**RBM14 (RNA-binding protein 14) in Bos taurus [Q5EA36]**

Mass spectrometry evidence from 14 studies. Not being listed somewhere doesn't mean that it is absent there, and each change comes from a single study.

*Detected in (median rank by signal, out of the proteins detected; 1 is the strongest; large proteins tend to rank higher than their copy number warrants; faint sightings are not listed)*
- cumulus cells; rank 400 of 2100 (1 study)
- MDBK cells; rank 550 of 3100 (1 study)
- MDBK cells (Bos taurus with Caprine alphaherpesvirus 1); rank 570 of 3100 (1 study)
- anterior pituitary; rank 720 of 3800 (1 study)
- blastocyst; rank 650 of 2200 (2 studies, 460 to 850)
- rumen epithelium; rank 790 of 3000 (1 study)
- granulosa cells; rank 1300 of 4100 (1 study)
- corpus luteum; rank 960 of 1700 (1 study)
- myoblasts; rank 1800 of 4800 (1 study)
- arcuate nucleus; rank 1900 of 4300 (1 study)
- peripheral blood lymphocytes; rank 1300 of 1900 (1 study)
- testis; rank 2000 of 4400 (1 study)
- kidney; rank 2900 of 5200 (1 study)

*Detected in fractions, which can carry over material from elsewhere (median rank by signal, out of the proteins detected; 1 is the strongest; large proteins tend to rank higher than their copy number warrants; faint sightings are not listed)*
- endometrium, decellularized extracellular matrix; rank 260 of 1900 (1 study)
- oviduct, decellularized extracellular matrix; rank 340 of 2500 (1 study)
- ovarian cortex, decellularized extracellular matrix; rank 400 of 1900 (1 study)
- ovarian medulla, decellularized extracellular matrix; rank 650 of 2200 (1 study)

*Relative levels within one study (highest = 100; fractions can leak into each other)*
- endometrium decellularized extracellular matrix 100, oviduct decellularized extracellular matrix 84, ovarian cortex decellularized extracellular matrix 61, ovarian medulla decellularized extracellular matrix 38

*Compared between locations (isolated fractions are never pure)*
- ovarian cortex vs ovarian medulla, in Bos taurus decellularized extracellular matrix: 1.7× higher (n=10)